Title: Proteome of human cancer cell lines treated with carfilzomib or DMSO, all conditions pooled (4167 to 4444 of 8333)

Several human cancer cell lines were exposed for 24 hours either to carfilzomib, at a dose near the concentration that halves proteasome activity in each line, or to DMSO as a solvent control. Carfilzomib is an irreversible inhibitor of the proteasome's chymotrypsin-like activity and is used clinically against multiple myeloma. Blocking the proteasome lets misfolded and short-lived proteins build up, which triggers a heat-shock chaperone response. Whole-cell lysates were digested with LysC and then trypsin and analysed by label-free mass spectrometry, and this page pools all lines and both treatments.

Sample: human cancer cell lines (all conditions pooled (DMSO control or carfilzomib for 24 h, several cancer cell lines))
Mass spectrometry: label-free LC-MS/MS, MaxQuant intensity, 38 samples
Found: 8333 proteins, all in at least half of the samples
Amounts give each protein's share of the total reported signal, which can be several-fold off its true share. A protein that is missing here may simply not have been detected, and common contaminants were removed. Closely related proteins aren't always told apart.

Rank	Symbol	Protein	Share (ppm)	Detected in
4167	FAM114A1	Protein NOXP20	18	37/38
4168	CLMN	Calmin	18	38/38
4169	TMEM38B	Trimeric intracellular cation channel type B	18	38/38
4170	PI4KB	Phosphatidylinositol 4-kinase beta	18	38/38
4171	DCAKD	Dephospho-CoA kinase domain-containing protein	18	38/38
4172	CPVL	Probable serine carboxypeptidase CPVL	18	30/38
4173	GGA2	ADP-ribosylation factor-binding protein GGA2	18	38/38
4174	MMP2	72 kDa type IV collagenase	18	35/38
4175	PPP1R13L	RelA-associated inhibitor	17	31/38
4176	KIF14	Kinesin-like protein KIF14	17	38/38
4177	ACSS2	Acetyl-coenzyme A synthetase, cytoplasmic	17	38/38
4178	NENF	Neudesin	17	38/38
4179	ANKLE2	Ankyrin repeat and LEM domain-containing protein 2	17	38/38
4180	CCDC12	Coiled-coil domain-containing protein 12	17	38/38
4181	DERL2	Derlin-2	17	38/38
4182	ZNFX1	NFX1-type zinc finger-containing protein 1	17	38/38
4183	CCDC51	Mitochondrial potassium channel	17	38/38
4184	MAPK8	Mitogen-activated protein kinase 8	17	38/38
4185	CHST14	Carbohydrate sulfotransferase 14	17	38/38
4186	BLTP3B	Bridge-like lipid transfer protein family member 3B	17	38/38
4187	PLGRKT	Plasminogen receptor (KT)	17	35/38
4188	C2CD5	C2 domain-containing protein 5	17	38/38
4189	MAP1LC3B/MAP1LC3B2	Microtubule-associated protein 1 light chain 3 beta	17	38/38
4190	BCAM	Basal cell adhesion molecule	17	38/38
4191	MEAK7	MTOR-associated protein MEAK7	17	38/38
4192	NMNAT1	Nicotinamide/nicotinic acid mononucleotide adenylyltransferase 1	17	38/38
4193	RIN1	Ras and Rab interactor 1	17	38/38
4194	ABLIM1	Actin-binding LIM protein 1	17	38/38
4195	CEP250	Centrosome-associated protein CEP250	17	38/38
4196	PGGT1B	Geranylgeranyl transferase type-1 subunit beta	17	38/38
4197	ACAD10	Acyl-CoA dehydrogenase family member 10	17	38/38
4198	AGAP3	Arf-GAP with GTPase, ANK repeat and PH domain-containing protein 3	17	38/38
4199	AAGAB	Alpha- and gamma-adaptin-binding protein p34	17	38/38
4200	SLC12A9	Solute carrier family 12 member 9	17	38/38
4201	G6PC3	Glucose-6-phosphatase 3	17	38/38
4202	GCFC2	Intron Large complex component GCFC2	17	38/38
4203	SLC52A2	Solute carrier family 52, riboflavin transporter, member 2	17	38/38
4204	RPS6KB2	Ribosomal protein S6 kinase beta-2	17	38/38
4205	SYF2	Pre-mRNA-splicing factor SYF2	17	38/38
4206	KAT7	Histone acetyltransferase KAT7	17	38/38
4207	DENND11	DENN domain-containing protein 11	17	38/38
4208	PUDP	Pseudouridine-5'-phosphatase	17	38/38
4209	KIF15	Kinesin-like protein KIF15	17	38/38
4210	COG2	Conserved oligomeric Golgi complex subunit 2	17	38/38
4211	SAAL1	Protein SAAL1	17	38/38
4212	MFSD1	Lysosomal dipeptide transporter MFSD1	17	38/38
4213	FARP2	FERM, ARHGEF and pleckstrin domain-containing protein 2	17	38/38
4214	MARCKSL1	MARCKS-related protein	17	38/38
4215	NTMT1	N-terminal Xaa-Pro-Lys N-methyltransferase 1	17	38/38
4216	NHEJ1	Non-homologous end-joining factor 1	17	38/38
4217	TRAPPC8	Trafficking protein particle complex subunit 8	17	38/38
4218	CTNNAL1	Alpha-catulin	17	38/38
4219	MRPS12	Small ribosomal subunit protein uS12m	17	38/38
4220	UQCC1	Ubiquinol-cytochrome c reductase complex assembly factor 1	17	38/38
4221	DEGS1	Sphingolipid delta(4)-desaturase DES1	17	38/38
4222	DIAPH3	Protein diaphanous homolog 3	17	38/38
4223	GEMIN7	Gem-associated protein 7	17	38/38
4224	HLA-B	HLA class I histocompatibility antigen, B alpha chain	17	37/38
4225	MYD88	Myeloid differentiation primary response protein MyD88	17	37/38
4226	MRPS11	Small ribosomal subunit protein uS11m	17	38/38
4227	TTC19	Tetratricopeptide repeat protein 19, mitochondrial	17	38/38
4228	SESN2	Sestrin-2	17	37/38
4229	TMED8	Protein TMED8	17	38/38
4230	PDK3	[Pyruvate dehydrogenase (acetyl-transferring)] kinase isozyme 3, mitochondrial	17	38/38
4231	STING1	Stimulator of interferon genes protein	17	35/38
4232	PTPN12	Tyrosine-protein phosphatase non-receptor type 12	17	38/38
4233	QPRT	Nicotinate-nucleotide pyrophosphorylase [carboxylating]	17	35/38
4234	ACAD11	Acyl-CoA dehydrogenase family member 11	17	38/38
4235	HDAC3	Histone deacetylase 3	17	38/38
4236	GLTP	Glycolipid transfer protein	17	38/38
4237	NCF1/NCF1B/NCF1C	Neutrophil cytosol factor 1	17	38/38
4238	CREG1	Protein CREG1	17	38/38
4239	YTHDF1	YTH domain-containing family protein 1	17	38/38
4240	DECR2	Peroxisomal 2,4-dienoyl-CoA reductase [(3E)-enoyl-CoA-producing]	17	38/38
4241	NCK1	SH2/SH3 adapter protein NCK1	17	38/38
4242	SLC25A40	Mitochondrial glutathione transporter SLC25A40	17	38/38
4243	MIB1	E3 ubiquitin-protein ligase MIB1	17	38/38
4244	LLPH	Protein LLP homolog	17	38/38
4245	MTR	Methionine synthase	17	38/38
4246	GLRX5	Glutaredoxin-related protein 5, mitochondrial	17	38/38
4247	ALS2	Alsin	17	38/38
4248	VPS13A	Intermembrane lipid transfer protein VPS13A	17	38/38
4249	PRORP	Mitochondrial ribonuclease P catalytic subunit	17	38/38
4250	ANKRD13A	Ankyrin repeat domain-containing protein 13A	17	38/38
4251	TRIP4	Activating signal cointegrator 1	17	38/38
4252	MTERF3	Transcription termination factor 3, mitochondrial	17	38/38
4253	TFCP2	Alpha-globin transcription factor CP2	17	38/38
4254	MORC3	MORC family CW-type zinc finger protein 3	17	38/38
4255	UBXN6	UBX domain-containing protein 6	17	38/38
4256	SERPINB5	Serpin B5	17	38/38
4257	ADAM17	Disintegrin and metalloproteinase domain-containing protein 17	17	38/38
4258	LGALSL	Galectin-related protein	17	38/38
4259	NIPA1	Magnesium transporter NIPA1	17	38/38
4260	CHAC2	Glutathione-specific gamma-glutamylcyclotransferase 2	17	38/38
4261	ATG9A	Autophagy-related protein 9A	16	38/38
4262	MED30	Mediator of RNA polymerase II transcription subunit 30	16	38/38
4263	LTV1	Protein LTV1 homolog	16	36/38
4264	NGLY1	Peptide-N(4)-(N-acetyl-beta-glucosaminyl)asparagine amidase	16	38/38
4265	PPP1R14B	Protein phosphatase 1 regulatory subunit 14B	16	38/38
4266	TAOK3	Serine/threonine-protein kinase TAO3	16	38/38
4267	CD74	HLA class II histocompatibility antigen gamma chain	16	33/38
4268	ETNK1	Ethanolamine kinase 1	16	38/38
4269	GUF1	Translation factor GUF1, mitochondrial	16	38/38
4270	SYK	Tyrosine-protein kinase SYK	16	38/38
4271	CUL7	Cullin-7	16	38/38
4272	BLOC1S3	Biogenesis of lysosome-related organelles complex 1 subunit 3	16	38/38
4273	GALNT1	Polypeptide N-acetylgalactosaminyltransferase 1	16	37/38
4274	UXS1	UDP-glucuronic acid decarboxylase 1	16	38/38
4275	SERINC1	Serine incorporator 1	16	38/38
4276	TSC2	Tuberin	16	38/38
4277	MARK3	MAP/microtubule affinity-regulating kinase 3	16	38/38
4278	PLOD2	Procollagen-lysine,2-oxoglutarate 5-dioxygenase 2	16	35/38
4279	WIPF1	WAS/WASL-interacting protein family member 1	16	38/38
4280	RNGTT	mRNA-capping enzyme	16	38/38
4281	TMEM63B	Mechanosensitive cation channel TMEM63B	16	38/38
4282	SPECC1L	Cytospin-A	16	38/38
4283	YIPF5	Protein YIPF5	16	38/38
4284	SLC39A10	Zinc transporter ZIP10	16	38/38
4285	FOSL1	Fos-related antigen 1	16	34/38
4286	ZNF687	Zinc finger protein 687	16	38/38
4287	RAB27B	Ras-related protein Rab-27B	16	38/38
4288	PTGFRN	Prostaglandin F2 receptor negative regulator	16	38/38
4289	DDB2	DNA damage-binding protein 2	16	38/38
4290	CAPN7	Calpain-7	16	38/38
4291	LAMA5	Laminin subunit alpha-5	16	38/38
4292	RAPGEF6	Rap guanine nucleotide exchange factor 6	16	38/38
4293	CTAG1A	Cancer/testis antigen 1	16	27/38
4294	C2orf49	Ashwin	16	38/38
4295	PTDSS2	Phosphatidylserine synthase 2	16	38/38
4296	MFGE8	Lactadherin	16	38/38
4297	RBM38	RNA-binding protein 38	16	38/38
4298	MAN2B2	Epididymis-specific alpha-mannosidase	16	38/38
4299	POLR1F	DNA-directed RNA polymerase I subunit RPA43	16	38/38
4300	NFYC	Nuclear transcription factor Y subunit gamma	16	38/38
4301	FAM241B	Protein FAM241B	16	34/38
4302	AIDA	Axin interactor, dorsalization-associated protein	16	38/38
4303	RBM7	RNA-binding protein 7	16	38/38
4304	RAB11FIP5	Rab11 family-interacting protein 5	16	38/38
4305	QTRT2	Queuine tRNA-ribosyltransferase accessory subunit 2	16	38/38
4306	RXRB	Retinoic acid receptor RXR-beta	16	38/38
4307	SEMA4B	Semaphorin-4B	16	37/38
4308	ESCO1	N-acetyltransferase ESCO1	16	38/38
4309	GUSB	Beta-glucuronidase	16	38/38
4310	AGPAT1	1-acyl-sn-glycerol-3-phosphate acyltransferase alpha	16	38/38
4311	TDRD9	ATP-dependent RNA helicase TDRD9	16	38/38
4312	MT-ATP8	ATP synthase F(0) complex subunit 8	16	38/38
4313	TUBGCP4	Gamma-tubulin complex component 4	16	38/38
4314	XPNPEP3	Xaa-Pro aminopeptidase 3	16	38/38
4315	PRPF38B	Pre-mRNA-splicing factor 38B	16	38/38
4316	ITPK1	Inositol-tetrakisphosphate 1-kinase	16	38/38
4317	SCAF1	Splicing factor, arginine/serine-rich 19	16	38/38
4318	NDUFB2	NADH dehydrogenase [ubiquinone] 1 beta subcomplex subunit 2, mitochondrial	16	38/38
4319	GCAT	2-amino-3-ketobutyrate coenzyme A ligase, mitochondrial	16	38/38
4320	ICMT	Protein-S-isoprenylcysteine O-methyltransferase	16	38/38
4321	ARHGEF16	Rho guanine nucleotide exchange factor 16	16	38/38
4322	VPS26C	Vacuolar protein sorting-associated protein 26C	16	38/38
4323	ZNF148	Zinc finger protein 148	16	38/38
4324	SDE2	Splicing regulator SDE2	16	38/38
4325	FAM120C	Constitutive coactivator of PPAR-gamma-like protein 2	16	38/38
4326	EP300	Histone acetyltransferase p300	16	38/38
4327	DENND4C	DENN domain-containing protein 4C	16	38/38
4328	NEB	Nebulin	16	38/38
4329	RBM33	RNA-binding protein 33	16	38/38
4330	CLCN3	H(+)/Cl(-) exchange transporter 3	16	38/38
4331	INTS9	Integrator complex subunit 9	16	38/38
4332	PKP4	Plakophilin-4	16	38/38
4333	GGT1/GGT3P/GGT2P	Glutathione hydrolase 1 proenzyme	16	32/38
4334	SLC25A32	Solute carrier family 25 member 32	16	38/38
4335	UTP23	rRNA-processing protein UTP23 homolog	16	38/38
4336	LETMD1	LETM1 domain-containing protein 1	16	38/38
4337	BRD7	Bromodomain-containing protein 7	16	38/38
4338	OSGEPL1	tRNA N6-adenosine threonylcarbamoyltransferase, mitochondrial	16	38/38
4339	TRMT2A	tRNA (uracil-5-)-methyltransferase homolog A	16	38/38
4340	MRPS33	Small ribosomal subunit protein mS33	16	38/38
4341	SCFD2	Sec1 family domain-containing protein 2	16	38/38
4342	PRKAB1	5'-AMP-activated protein kinase subunit beta-1	16	38/38
4343	PPP4R3B	Serine/threonine-protein phosphatase 4 regulatory subunit 3B	16	38/38
4344	NDUFAF1	Complex I intermediate-associated protein 30, mitochondrial	16	38/38
4345	RAB5IF	GEL complex subunit OPTI	16	38/38
4346	ERCC5	DNA excision repair protein ERCC-5	16	38/38
4347	CELF2	CUGBP Elav-like family member 2	16	33/38
4348	CAMK2D	Calcium/calmodulin-dependent protein kinase type II subunit delta	16	38/38
4349	ASB6	Ankyrin repeat and SOCS box protein 6	16	38/38
4350	CCDC97	Coiled-coil domain-containing protein 97	16	38/38
4351	RNF114	E3 ubiquitin-protein ligase RNF114	16	38/38
4352	POLR2J/POLR2J2/POLR2J3	DNA-directed RNA polymerase II subunit RPB11-a	16	38/38
4353	RAB23	Ras-related protein Rab-23	16	38/38
4354	RAD18	E3 ubiquitin-protein ligase RAD18	15	38/38
4355	GALNT14	Polypeptide N-acetylgalactosaminyltransferase 14	15	38/38
4356	AKR1C3	Aldo-keto reductase family 1 member C3	15	36/38
4357	GRN	Progranulin	15	38/38
4358	TOP1MT	DNA topoisomerase I, mitochondrial	15	35/38
4359	MAFG	Transcription factor MafG	15	38/38
4360	IFIT5	Interferon-induced protein with tetratricopeptide repeats 5	15	37/38
4361	TRIM21	E3 ubiquitin-protein ligase TRIM21	15	38/38
4362	GSDMD	Gasdermin-D	15	38/38
4363	ATG16L1	Autophagy-related protein 16-1	15	38/38
4364	NSRP1	Nuclear speckle splicing regulatory protein 1	15	38/38
4365	HSF1	Heat shock factor protein 1	15	38/38
4366	IVNS1ABP	Influenza virus NS1A-binding protein	15	38/38
4367	JAK1	Tyrosine-protein kinase JAK1	15	38/38
4368	TOLLIP	Toll-interacting protein	15	38/38
4369	LAMTOR2	Ragulator complex protein LAMTOR2	15	38/38
4370	ASCC2	Activating signal cointegrator 1 complex subunit 2	15	38/38
4371	OSBPL3	Oxysterol-binding protein-related protein 3	15	38/38
4372	PARG	Poly(ADP-ribose) glycohydrolase	15	38/38
4373	PEX1	Peroxisomal ATPase PEX1	15	38/38
4374	ZFC3H1	Zinc finger C3H1 domain-containing protein	15	38/38
4375	PSMG3	Proteasome assembly chaperone 3	15	38/38
4376	RPUSD4	Pseudouridylate synthase RPUSD4, mitochondrial	15	38/38
4377	INTS8	Integrator complex subunit 8	15	38/38
4378	UBR3	E3 ubiquitin-protein ligase UBR3	15	38/38
4379	GTF2A2	Transcription initiation factor IIA subunit 2	15	38/38
4380	TYSND1	Peroxisomal leader peptide-processing protease	15	38/38
4381	RBM5	RNA-binding protein 5	15	38/38
4382	RIPOR2	Rho family-interacting cell polarization regulator 2	15	38/38
4383	HMBOX1	Homeobox-containing protein 1	15	38/38
4384	PRUNE1	Exopolyphosphatase PRUNE1	15	38/38
4385	RNF14	E3 ubiquitin-protein ligase RNF14	15	38/38
4386	PHF14	PHD finger protein 14	15	38/38
4387	OPTN	Optineurin	15	38/38
4388	APTX	Aprataxin	15	38/38
4389	HDHD2	Haloacid dehalogenase-like hydrolase domain-containing protein 2	15	38/38
4390	TXNDC15	Thioredoxin domain-containing protein 15	15	38/38
4391	MT-ND1	NADH-ubiquinone oxidoreductase chain 1	15	38/38
4392	NBEA	Neurobeachin	15	37/38
4393	MORF4L2	Mortality factor 4-like protein 2	15	38/38
4394	SMAD1	Mothers against decapentaplegic homolog 1	15	38/38
4395	SNX4	Sorting nexin-4	15	38/38
4396	NFU1	NFU1 iron-sulfur cluster scaffold homolog, mitochondrial	15	38/38
4397	MALT1	Mucosa-associated lymphoid tissue lymphoma translocation protein 1	15	38/38
4398	TMEM259	Membralin	15	38/38
4399	TRIM23	E3 ubiquitin-protein ligase TRIM23	15	38/38
4400	ZNF217	Zinc finger protein 217	15	38/38
4401	EMC4	ER membrane protein complex subunit 4	15	38/38
4402	TAGLN	Transgelin	15	38/38
4403	NR3C1	Glucocorticoid receptor	15	37/38
4404	SRGAP1	SLIT-ROBO Rho GTPase-activating protein 1	15	38/38
4405	CASP7	Caspase-7	15	38/38
4406	ESRP1	Epithelial splicing regulatory protein 1	15	38/38
4407	B4GALT1	Beta-1,4-galactosyltransferase 1	15	38/38
4408	DMAC1	Distal membrane-arm assembly complex protein 1	15	38/38
4409	MAN1A2	Mannosyl-oligosaccharide 1,2-alpha-mannosidase IB	15	38/38
4410	SLC35B1	Solute carrier family 35 member B1	15	38/38
4411	APOD	Apolipoprotein D	15	35/38
4412	ARHGAP35	Rho GTPase-activating protein 35	15	38/38
4413	TRAF2	TNF receptor-associated factor 2	15	38/38
4414	PDPK1/PDPK2P	3-phosphoinositide-dependent protein kinase 1	15	38/38
4415	PRPF39	Pre-mRNA-processing factor 39	15	38/38
4416	NLRX1	NLR family member X1	15	38/38
4417	NFKBIB	NF-kappa-B inhibitor beta	15	38/38
4418	CNNM3	Metal transporter CNNM3	15	38/38
4419	NEDD4	E3 ubiquitin-protein ligase NEDD4	15	37/38
4420	TAF5	Transcription initiation factor TFIID subunit 5	15	38/38
4421	TRAPPC11	Trafficking protein particle complex subunit 11	15	38/38
4422	PDSS2	All trans-polyprenyl-diphosphate synthase PDSS2	15	38/38
4423	SMAP1	Stromal membrane-associated protein 1	15	38/38
4424	TONSL	Tonsoku-like protein	15	38/38
4425	GSTM2	Glutathione S-transferase Mu 2	15	36/38
4426	DDAH2	Putative hydrolase DDAH2	15	37/38
4427	RABIF	Guanine nucleotide exchange factor MSS4	15	38/38
4428	CHMP4A	Charged multivesicular body protein 4a	15	38/38
4429	PECR	Peroxisomal trans-2-enoyl-CoA reductase	15	37/38
4430	SSH3	Protein phosphatase Slingshot homolog 3	15	31/38
4431	TAX1BP1	Tax1-binding protein 1	15	38/38
4432	KIF13A	Kinesin-like protein KIF13A	15	36/38
4433	DIAPH2	Protein diaphanous homolog 2	15	37/38
4434	SARM1	NAD(+) hydrolase SARM1	15	37/38
4435	ERICH5	Glutamate-rich protein 5	15	35/38
4436	TAF7	Transcription initiation factor TFIID subunit 7	15	38/38
4437	COMMD9	COMM domain-containing protein 9	15	38/38
4438	KIF20B	Kinesin-like protein KIF20B	15	38/38
4439	TMEM14C	Transmembrane protein 14C	15	38/38
4440	UVRAG	UV radiation resistance-associated gene protein	15	38/38
4441	EVI2B	Protein EVI2B	15	35/38
4442	SLC9A1	Sodium/hydrogen exchanger 1	15	38/38
4443	TAPT1	Transmembrane anterior posterior transformation protein 1 homolog	15	38/38
4444	CASP4	Caspase-4	15	38/38